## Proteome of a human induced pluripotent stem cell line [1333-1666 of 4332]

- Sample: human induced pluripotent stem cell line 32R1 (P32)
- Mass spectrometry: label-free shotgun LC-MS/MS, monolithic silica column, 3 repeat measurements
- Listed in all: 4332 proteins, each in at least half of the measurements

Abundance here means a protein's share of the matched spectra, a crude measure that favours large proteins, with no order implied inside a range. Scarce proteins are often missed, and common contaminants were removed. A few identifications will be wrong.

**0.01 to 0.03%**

| gene | protein id | protein name |
| --- | --- | --- |
| ABCD3 | P28288 | ATP-binding cassette sub-family D member 3 |
| ACADM | P11310 | Medium-chain specific acyl-CoA dehydrogenase, mitochondrial |
| ADD3 | Q9UEY8 | Gamma-adducin |
| ADNP | Q9H2P0 | Activity-dependent neuroprotector homeobox protein |
| ADRM1 | Q16186 | Proteasomal ubiquitin receptor ADRM1 |
| AGK | Q53H12 | Acylglycerol kinase, mitochondrial |
| AHCTF1 | Q8WYP5 | Protein ELYS |
| AHCYL1 | O43865 | S-adenosylhomocysteine hydrolase-like protein 1 |
| ALDH3A2 | P51648 | Aldehyde dehydrogenase family 3 member A2 |
| ANK3 | Q12955 | Ankyrin-3 |
| ANKRD17 | O75179 | Ankyrin repeat domain-containing protein 17 |
| ARF5 | P84085 | ADP-ribosylation factor 5 |
| ARL8B | Q9NVJ2 | ADP-ribosylation factor-like protein 8B |
| ASPH | Q12797 | Aspartyl/asparaginyl beta-hydroxylase |
| ATP1B3 | P54709 | Sodium/potassium-transporting ATPase subunit beta-3 |
| ATP5MG | O75964 | ATP synthase F(0) complex subunit g, mitochondrial |
| BANF1 | O75531 | Barrier-to-autointegration factor |
| BCAP31 | P51572 | B-cell receptor-associated protein 31 |
| BIRC6 | Q9NR09 | Dual E2 ubiquitin-conjugating enzyme/E3 ubiquitin-protein ligase BIRC6 |
| BLVRA | P53004 | Biliverdin reductase A |
| BOP1 | Q14137 | Ribosome biogenesis protein BOP1 |
| BRD4 | O60885 | Bromodomain-containing protein 4 |
| BRIX1 | Q8TDN6 | Ribosome biogenesis protein BRX1 homolog |
| BTF3L4 | Q96K17 | Transcription factor BTF3 homolog 4 |
| BUB1B | O60566 | Mitotic checkpoint serine/threonine-protein kinase BUB1 beta |
| BUD31 | P41223 | Protein BUD31 homolog |
| BYSL | Q13895 | Bystin |
| CAPG | P40121 | Macrophage-capping protein |
| CASK | O14936 | Peripheral plasma membrane protein CASK |
| CCDC124 | Q96CT7 | Coiled-coil domain-containing protein 124 |
| CCDC6 | Q16204 | Coiled-coil domain-containing protein 6 |
| CCNB1 | P14635 | G2/mitotic-specific cyclin-B1 |
| CDK11B | P21127 | Cyclin-dependent kinase 11B |
| CELF1 | Q92879 | CUGBP Elav-like family member 1 |
| CHCHD3 | Q9NX63 | MICOS complex subunit MIC19 |
| CHD1 | O14646 | Chromodomain-helicase-DNA-binding protein 1 |
| CHID1 | Q9BWS9 | Chitinase domain-containing protein 1 |
| CHLSN | Q9BRJ6 | Protein cholesin |
| CHORDC1 | Q9UHD1 | Cysteine and histidine-rich domain-containing protein 1 |
| CIRBP | Q14011 | Cold-inducible RNA-binding protein |
| CLDN6 | P56747 | Claudin-6 |
| CLNS1A | P54105 | Methylosome subunit pICln |
| CNBP | P62633 | CCHC-type zinc finger nucleic acid binding protein |
| COPS6 | Q7L5N1 | COP9 signalosome complex subunit 6 |
| COPS8 | Q99627 | COP9 signalosome complex subunit 8 |
| COPZ1 | P61923 | Coatomer subunit zeta-1 |
| CPSF7 | Q8N684 | Cleavage and polyadenylation specificity factor subunit 7 |
| CPVL | Q9H3G5 | Probable serine carboxypeptidase CPVL |
| CRABP2 | P29373 | Cellular retinoic acid-binding protein 2 |
| CRK | P46108 | Adapter molecule crk |
| CSTF1 | Q05048 | Cleavage stimulation factor subunit 1 |
| CTBP1 | Q13363 | C-terminal-binding protein 1 |
| CTH | P32929 | Cystathionine gamma-lyase |
| CTNNBL1 | Q8WYA6 | Beta-catenin-like protein 1 |
| CTR9 | Q6PD62 | RNA polymerase-associated protein CTR9 homolog |
| CTSA | P10619 | Lysosomal protective protein |
| CTSV | O60911 | Cathepsin L2 |
| CUL2 | Q13617 | Cullin-2 |
| CYB5B | O43169 | Cytochrome b5 type B |
| CYRIB | Q9NUQ9 | CYFIP-related Rac1 interactor B |
| DAP3 | P51398 | Small ribosomal subunit protein mS29 |
| DBI | P07108 | Acyl-CoA-binding protein |
| DCPS | Q96C86 | m7GpppX diphosphatase |
| DDAH2 | O95865 | Putative hydrolase DDAH2 |
| DDX20 | Q9UHI6 | Probable ATP-dependent RNA helicase DDX20 |
| DDX23 | Q9BUQ8 | Probable ATP-dependent RNA helicase DDX23 |
| DDX41 | Q9UJV9 | Probable ATP-dependent RNA helicase DDX41 |
| DENR | O43583 | Density-regulated protein |
| DFFA | O00273 | DNA fragmentation factor subunit alpha |
| DHX29 | Q7Z478 | ATP-dependent RNA helicase DHX29 |
| DIMT1 | Q9UNQ2 | Dimethyladenosine transferase |
| DLGAP5 | Q15398 | Disks large-associated protein 5 |
| DNAAF5 | Q86Y56 | Dynein axonemal assembly factor 5 |
| DNAJB6 | O75190 | DnaJ homolog subfamily B member 6 |
| DNAJC2 | Q99543 | DnaJ homolog subfamily C member 2 |
| DNAJC9 | Q8WXX5 | DnaJ homolog subfamily C member 9 |
| DPF2 | Q92785 | Zinc finger protein ubi-d4 |
| DPM1 | O60762 | Dolichol-phosphate mannosyltransferase subunit 1 |
| DPY30 | Q9C005 | Protein dpy-30 homolog |
| DUT | P33316 | Deoxyuridine 5'-triphosphate nucleotidohydrolase, mitochondrial |
| DYNLL1 | P63167 | Dynein light chain 1, cytoplasmic |
| EBNA1BP2 | Q99848 | Probable rRNA-processing protein EBP2 |
| ECI1 | P42126 | Enoyl-CoA delta isomerase 1, mitochondrial |
| EEA1 | Q15075 | Early endosome antigen 1 |
| EFL1 | Q7Z2Z2 | Elongation factor-like GTPase 1 |
| EIF2AK2 | P19525 | Interferon-induced, double-stranded RNA-activated protein kinase |
| EIF2AK4 | Q9P2K8 | eIF-2-alpha kinase GCN2 |
| EIF4E | P06730 | Eukaryotic translation initiation factor 4E |
| ELOB | Q15370 | Elongin-B |
| ELOC | Q15369 | Elongin-C |
| ELP1 | O95163 | Elongator complex protein 1 |
| ELP2 | Q6IA86 | Elongator complex protein 2 |
| ENOPH1 | Q9UHY7 | Enolase-phosphatase E1 |
| EP300 | Q09472 | Histone acetyltransferase p300 |
| EPS15L1 | Q9UBC2 | Epidermal growth factor receptor substrate 15-like 1 |
| ETFB | P38117 | Electron transfer flavoprotein subunit beta |
| EXOC4 | Q96A65 | Exocyst complex component 4 |
| FAM162A | Q96A26 | Protein FAM162A |
| FANCD2 | Q9BXW9 | Fanconi anemia group D2 protein |
| FDPS | P14324 | Farnesyl pyrophosphate synthase |
| FDXR | P22570 | NADPH:adrenodoxin oxidoreductase, mitochondrial |
| FHL1 | Q13642 | Four and a half LIM domains protein 1 |
| FIP1L1 | Q6UN15 | Pre-mRNA 3'-end-processing factor FIP1 |
| FLOT1 | O75955 | Flotillin-1 |
| GALNT7 | Q86SF2 | N-acetylgalactosaminyltransferase 7 |
| GATD3 | P0DPI2 | Glutamine amidotransferase-like class 1 domain-containing protein 3, mitochondrial |
| GIGYF2 | Q6Y7W6 | GRB10-interacting GYF protein 2 |
| GMFB | P60983 | Glia maturation factor beta |
| GNAQ | P50148 | Guanine nucleotide-binding protein G(q) subunit alpha |
| GNAS | P63092 | Guanine nucleotide-binding protein G(s) subunit alpha isoforms short |
| GNB2 | P62879 | Guanine nucleotide-binding protein G(I)/G(S)/G(T) subunit beta-2 |
| GNL1 | P36915 | Guanine nucleotide-binding protein-like 1 |
| GORASP2 | Q9H8Y8 | Golgi reassembly-stacking protein 2 |
| GPS1 | Q13098 | COP9 signalosome complex subunit 1 |
| GPX1 | P07203 | Glutathione peroxidase 1 |
| GRHPR | Q9UBQ7 | Glyoxylate reductase/hydroxypyruvate reductase |
| GTF2F1 | P35269 | General transcription factor IIF subunit 1 |
| GTF3C3 | Q9Y5Q9 | General transcription factor 3C polypeptide 3 |
| GTF3C4 | Q9UKN8 | General transcription factor 3C polypeptide 4 |
| H2AC21 | Q8IUE6 | Histone H2A type 2-B |
| HBS1L | Q9Y450 | HBS1-like protein |
| HCCS | P53701 | Holocytochrome c-type synthase |
| HIBADH | P31937 | 3-hydroxyisobutyrate dehydrogenase, mitochondrial |
| HSPA14 | Q0VDF9 | Heat shock 70 kDa protein 14 |
| HSPBP1 | Q9NZL4 | Hsp70-binding protein 1 |
| IK | Q13123 | Protein Red |
| ILVBL | A1L0T0 | 2-hydroxyacyl-CoA lyase 2 |
| IRF2BPL | Q9H1B7 | Probable E3 ubiquitin-protein ligase IRF2BPL |
| IST1 | P53990 | IST1 homolog |
| ITPA | Q9BY32 | Inosine triphosphate pyrophosphatase |
| JPT1 | Q9UK76 | Jupiter microtubule associated homolog 1 |
| JPT2 | Q9H910 | Jupiter microtubule associated homolog 2 |
| KAT7 | O95251 | Histone acetyltransferase KAT7 |
| KIF1A | Q12756 | Kinesin-like protein KIF1A |
| KYAT3 | Q6YP21 | Kynurenine--oxoglutarate transaminase 3 |
| LAMB1 | P07942 | Laminin subunit beta-1 |
| LAMP1 | P11279 | Lysosome-associated membrane glycoprotein 1 |
| LBR | Q14739 | Delta(14)-sterol reductase LBR |
| LGALS3BP | Q08380 | Galectin-3-binding protein |
| LLGL1 | Q15334 | Lethal(2) giant larvae protein homolog 1 |
| LMAN2 | Q12907 | Vesicular integral-membrane protein VIP36 |
| LSG1 | Q9H089 | Large subunit GTPase 1 homolog |
| LSM14B | Q9BX40 | Protein LSM14 homolog B |
| LSM8 | O95777 | U6 snRNA-associated Sm-like protein LSm8 |
| LYAR | Q9NX58 | Cell growth-regulating nucleolar protein |
| MAGED1 | Q9Y5V3 | Melanoma-associated antigen D1 |
| MAN2B1 | O00754 | Lysosomal alpha-mannosidase |
| MARCKSL1 | P49006 | MARCKS-related protein |
| MAT2B | Q9NZL9 | Methionine adenosyltransferase 2 subunit beta |
| MCMBP | Q9BTE3 | Mini-chromosome maintenance complex-binding protein |
| MESD | Q14696 | LRP chaperone MESD |
| METAP1 | P53582 | Methionine aminopeptidase 1 |
| MGST3 | O14880 | Glutathione S-transferase 3, mitochondrial |
| MLH1 | P40692 | DNA mismatch repair protein Mlh1 |
| MOB4 | Q9Y3A3 | MOB-like protein phocein |
| MPST | P25325 | 3-mercaptopyruvate sulfurtransferase |
| MRPL1 | Q9BYD6 | Large ribosomal subunit protein uL1m |
| MRPL37 | Q9BZE1 | Large ribosomal subunit protein mL37 |
| MRPL44 | Q9H9J2 | Large ribosomal subunit protein mL44 |
| MRPS22 | P82650 | Small ribosomal subunit protein mS22 |
| MRPS27 | Q92552 | Small ribosomal subunit protein mS27 |
| MRPS31 | Q92665 | Small ribosomal subunit protein mS31 |
| MRTO4 | Q9UKD2 | mRNA turnover protein 4 homolog |
| MT-CO2 | P00403 | Cytochrome c oxidase subunit 2 |
| MTDH | Q86UE4 | Protein LYRIC |
| MTX2 | O75431 | Metaxin-2 |
| NAA50 | Q9GZZ1 | N-alpha-acetyltransferase 50 |
| NAGLU | P54802 | Alpha-N-acetylglucosaminidase |
| NANS | Q9NR45 | N-acetylneuraminate-9-phosphate synthase |
| NAXE | Q8NCW5 | NAD(P)H-hydrate epimerase |
| NCKAP1 | Q9Y2A7 | Nck-associated protein 1 |
| NCLN | Q969V3 | BOS complex subunit NCLN |
| NDC80 | O14777 | Kinetochore protein NDC80 homolog |
| NDUFA10 | O95299 | NADH dehydrogenase [ubiquinone] 1 alpha subcomplex subunit 10, mitochondrial |
| NDUFA5 | Q16718 | NADH dehydrogenase [ubiquinone] 1 alpha subcomplex subunit 5 |
| NDUFA9 | Q16795 | NADH dehydrogenase [ubiquinone] 1 alpha subcomplex subunit 9, mitochondrial |
| NDUFV1 | P49821 | NADH dehydrogenase [ubiquinone] flavoprotein 1, mitochondrial |
| NELFCD | Q8IXH7 | Negative elongation factor C/D |
| NGDN | Q8NEJ9 | Neuroguidin |
| NIBAN2 | Q96TA1 | Protein Niban 2 |
| NIPBL | Q6KC79 | Nipped-B-like protein |
| NLE1 | Q9NVX2 | Notchless protein homolog 1 |
| NLGN4X | Q8N0W4 | Neuroligin-4, X-linked |
| NUBP2 | Q9Y5Y2 | Cytosolic Fe-S cluster assembly factor NUBP2 |
| NUP85 | Q9BW27 | Nuclear pore complex protein Nup85 |
| NUTF2 | P61970 | Nuclear transport factor 2 |
| NXF1 | Q9UBU9 | Nuclear RNA export factor 1 |
| OCIAD1 | Q9NX40 | OCIA domain-containing protein 1 |
| ORC3 | Q9UBD5 | Origin recognition complex subunit 3 |
| ORC4 | O43929 | Origin recognition complex subunit 4 |
| OXCT1 | P55809 | Succinyl-CoA:3-ketoacid coenzyme A transferase 1, mitochondrial |
| PAF1 | Q8N7H5 | RNA polymerase II-associated factor 1 homolog |
| PAFAH1B2 | P68402 | Platelet-activating factor acetylhydrolase IB subunit alpha2 |
| PAK2 | Q13177 | Serine/threonine-protein kinase PAK 2 |
| PALS2 | Q9NZW5 | Protein PALS2 |
| PBDC1 | Q9BVG4 | Protein PBDC1 |
| PCCA | P05165 | Propionyl-CoA carboxylase alpha chain, mitochondrial |
| PCMT1 | P22061 | Protein-L-isoaspartate(D-aspartate) O-methyltransferase |
| PCNP | Q8WW12 | PEST proteolytic signal-containing nuclear protein |
| PDCD10 | Q9BUL8 | Programmed cell death protein 10 |
| PDCD5 | O14737 | Programmed cell death protein 5 |
| PDCD6 | O75340 | Programmed cell death protein 6 |
| PDCL3 | Q9H2J4 | Phosducin-like protein 3 |
| PFDN5 | Q99471 | Prefoldin subunit 5 |
| PFDN6 | O15212 | Prefoldin subunit 6 |
| PGM2 | Q96G03 | Phosphopentomutase |
| PITPNB | P48739 | Phosphatidylinositol transfer protein beta isoform |
| PLCG1 | P19174 | 1-phosphatidylinositol 4,5-bisphosphate phosphodiesterase gamma-1 |
| PLK1 | P53350 | Serine/threonine-protein kinase PLK1 |
| PLOD1 | Q02809 | Procollagen-lysine,2-oxoglutarate 5-dioxygenase 1 |
| PMPCA | Q10713 | Mitochondrial-processing peptidase subunit alpha |
| PNPT1 | Q8TCS8 | Polyribonucleotide nucleotidyltransferase 1, mitochondrial |
| POLA1 | P09884 | DNA polymerase alpha catalytic subunit |
| POLR1A | O95602 | DNA-directed RNA polymerase I subunit RPA1 |
| POLR2C | P19387 | DNA-directed RNA polymerase II subunit RPB3 |
| PPA2 | Q9H2U2 | Inorganic pyrophosphatase 2, mitochondrial |
| PPIL4 | Q8WUA2 | Peptidyl-prolyl cis-trans isomerase-like 4 |
| PPME1 | Q9Y570 | Protein phosphatase methylesterase 1 |
| PPP1R7 | Q15435 | Protein phosphatase 1 regulatory subunit 7 |
| PPP1R8 | Q12972 | Nuclear inhibitor of protein phosphatase 1 |
| PPP4R3A | Q6IN85 | Serine/threonine-protein phosphatase 4 regulatory subunit 3A |
| PPP6C | O00743 | Serine/threonine-protein phosphatase 6 catalytic subunit |
| PRCP | P42785 | Lysosomal Pro-X carboxypeptidase |
| PRKCI | P41743 | Protein kinase C iota type |
| PRKRA | O75569 | Interferon-inducible double-stranded RNA-dependent protein kinase activator A |
| PRP4K | Q13523 | Serine/threonine-protein kinase PRP4 homolog |
| PRPF3 | O43395 | U4/U6 small nuclear ribonucleoprotein Prp3 |
| PSME4 | Q14997 | Proteasome activator complex subunit 4 |
| PSMG1 | O95456 | Proteasome assembly chaperone 1 |
| PSPH | P78330 | Phosphoserine phosphatase |
| PTGR1 | Q14914 | Prostaglandin reductase 1 |
| PTK2 | Q05397 | Focal adhesion kinase 1 |
| PTPN11 | Q06124 | Tyrosine-protein phosphatase non-receptor type 11 |
| PUM1 | Q14671 | Pumilio homolog 1 |
| PWP1 | Q13610 | Periodic tryptophan protein 1 homolog |
| PYCARD | Q9ULZ3 | Apoptosis-associated speck-like protein containing a CARD |
| QDPR | P09417 | Dihydropteridine reductase |
| RAB18 | Q9NP72 | Ras-related protein Rab-18 |
| RAB34 | Q9BZG1 | Ras-related protein Rab-34 |
| RAB3B | P20337 | Ras-related protein Rab-3B |
| RAB6A | P20340 | Ras-related protein Rab-6A |
| RAC1 | P63000 | Ras-related C3 botulinum toxin substrate 1 |
| RALA | P11233 | Ras-related protein Ral-A |
| RAP1B | P61224 | Ras-related protein Rap-1b |
| RBM12B | Q8IXT5 | RNA-binding protein 12B |
| RBM15 | Q96T37 | RNA-binding protein 15 |
| RBM34 | P42696 | RNA-binding protein 34 |
| RCOR2 | Q8IZ40 | REST corepressor 2 |
| RNF20 | Q5VTR2 | E3 ubiquitin-protein ligase BRE1A |
| RNMT | O43148 | mRNA cap guanine-N(7) methyltransferase |
| RNPS1 | Q15287 | RNA-binding protein with serine-rich domain 1 |
| RPL14 | P50914 | Large ribosomal subunit protein eL14 |
| RPL19 | P84098 | Large ribosomal subunit protein eL19 |
| RPL37A | P61513 | Large ribosomal subunit protein eL43 |
| RPL7L1 | Q6DKI1 | Ribosomal protein uL30-like |
| RPP30 | P78346 | Ribonuclease P protein subunit p30 |
| RPRD1A | Q96P16 | Regulation of nuclear pre-mRNA domain-containing protein 1A |
| RPS6KA1 | Q15418 | Ribosomal protein S6 kinase alpha-1 |
| RRP9 | O43818 | U3 small nucleolar RNA-interacting protein 2 |
| RTF1 | Q92541 | RNA polymerase-associated protein RTF1 homolog |
| SARS2 | Q9NP81 | Serine--tRNA ligase, mitochondrial |
| SCP2 | P22307 | Sterol carrier protein 2 |
| SCRIB | Q14160 | Protein scribble homolog |
| SCRN1 | Q12765 | Secernin-1 |
| SDAD1 | Q9NVU7 | Protein SDA1 homolog |
| SDHB | P21912 | Succinate dehydrogenase [ubiquinone] iron-sulfur subunit, mitochondrial |
| SEC23A | Q15436 | Protein transport protein Sec23A |
| SEC61A1 | P61619 | Protein transport protein Sec61 subunit alpha isoform 1 |
| SF3B4 | Q15427 | Splicing factor 3B subunit 4 |
| SLC25A1 | P53007 | Tricarboxylate transport protein, mitochondrial |
| SLIRP | Q9GZT3 | SRA stem-loop-interacting RNA-binding protein, mitochondrial |
| SLK | Q9H2G2 | STE20-like serine/threonine-protein kinase |
| SLTM | Q9NWH9 | SAFB-like transcription modulator |
| SMARCAD1 | Q9H4L7 | SWI/SNF-related matrix-associated actin-dependent regulator of chromatin subfamily A containing DEAD/H box 1 |
| SMPD4 | Q9NXE4 | Sphingomyelin phosphodiesterase 4 |
| SNX5 | Q9Y5X3 | Sorting nexin-5 |
| SPTLC1 | O15269 | Serine palmitoyltransferase 1 |
| SRP9 | P49458 | Signal recognition particle 9 kDa protein |
| SRPK1 | Q96SB4 | SRSF protein kinase 1 |
| SSR4 | P51571 | Translocon-associated protein subunit delta |
| STAU1 | O95793 | Double-stranded RNA-binding protein Staufen homolog 1 |
| STRN | O43815 | Striatin |
| STX7 | O15400 | Syntaxin-7 |
| SURF4 | O15260 | Surfeit locus protein 4 |
| SWAP70 | Q9UH65 | Switch-associated protein 70 |
| SYAP1 | Q96A49 | Synapse-associated protein 1 |
| TACC3 | Q9Y6A5 | Transforming acidic coiled-coil-containing protein 3 |
| TBC1D15 | Q8TC07 | TBC1 domain family member 15 |
| TBCA | O75347 | Tubulin-specific chaperone A |
| TBRG4 | Q969Z0 | FAST kinase domain-containing protein 4 |
| TECR | Q9NZ01 | Very-long-chain enoyl-CoA reductase |
| TFAM | Q00059 | Transcription factor A, mitochondrial |
| TFCP2 | Q12800 | Alpha-globin transcription factor CP2 |
| THOC6 | Q86W42 | THO complex subunit 6 |
| THUMPD1 | Q9NXG2 | THUMP domain-containing protein 1 |
| THYN1 | Q9P016 | Thymocyte nuclear protein 1 |
| TIMM50 | Q3ZCQ8 | Mitochondrial import inner membrane translocase subunit TIM50 |
| TM9SF2 | Q99805 | Transmembrane 9 superfamily member 2 |
| TMA16 | Q96EY4 | Translation machinery-associated protein 16 |
| TMED2 | Q15363 | Transmembrane emp24 domain-containing protein 2 |
| TMED7 | Q9Y3B3 | Transmembrane emp24 domain-containing protein 7 |
| TMED9 | Q9BVK6 | Transmembrane emp24 domain-containing protein 9 |
| TMEM33 | P57088 | Transmembrane protein 33 |
| TMEM43 | Q9BTV4 | Transmembrane protein 43 |
| TRMT1L | Q7Z2T5 | tRNA (guanine(27)-N(2))-dimethyltransferase |
| TSFM | P43897 | Elongation factor Ts, mitochondrial |
| TSN | Q15631 | Translin |
| TUBA1C | Q9BQE3 | Tubulin alpha-1C chain |
| TUBB6 | Q9BUF5 | Tubulin beta-6 chain |
| U2AF1 | Q01081 | Splicing factor U2AF 35 kDa subunit |
| UBE2D3 | P61077 | Ubiquitin-conjugating enzyme E2 D3 |
| UBE2M | P61081 | NEDD8-conjugating enzyme Ubc12 |
| UBE2V2 | Q15819 | Ubiquitin-conjugating enzyme E2 variant 2 |
| UBE3A | Q05086 | Ubiquitin-protein ligase E3A |
| UBXN1 | Q04323 | UBX domain-containing protein 1 |
| UROD | P06132 | Uroporphyrinogen decarboxylase |
| UTP15 | Q8TED0 | U3 small nucleolar RNA-associated protein 15 homolog |
| UTP18 | Q9Y5J1 | U3 small nucleolar RNA-associated protein 18 homolog |
| UTRN | P46939 | Utrophin |
| VAPA | Q9P0L0 | Vesicle-associated membrane protein-associated protein A |
| VAPB | O95292 | Vesicle-associated membrane protein-associated protein B/C |
| VAT1L | Q9HCJ6 | Synaptic vesicle membrane protein VAT-1 homolog-like |
| VPS29 | Q9UBQ0 | Vacuolar protein sorting-associated protein 29 |
| VPS4B | O75351 | Vacuolar protein sorting-associated protein 4B |
| WAPL | Q7Z5K2 | Wings apart-like protein homolog |
| WBP11 | Q9Y2W2 | WW domain-binding protein 11 |
| WDR43 | Q15061 | WD repeat-containing protein 43 |
| WDR44 | Q5JSH3 | WD repeat-containing protein 44 |
| XAB2 | Q9HCS7 | Pre-mRNA-splicing factor SYF1 |
| YAP1 | P46937 | Transcriptional coactivator YAP1 |
| ZC3HAV1 | Q7Z2W4 | Zinc finger CCCH-type antiviral protein 1 |
| ZNF326 | Q5BKZ1 | DBIRD complex subunit ZNF326 |
| ZNF462 | Q96JM2 | Zinc finger protein 462 |
| ZRANB2 | O95218 | Zinc finger Ran-binding domain-containing protein 2 |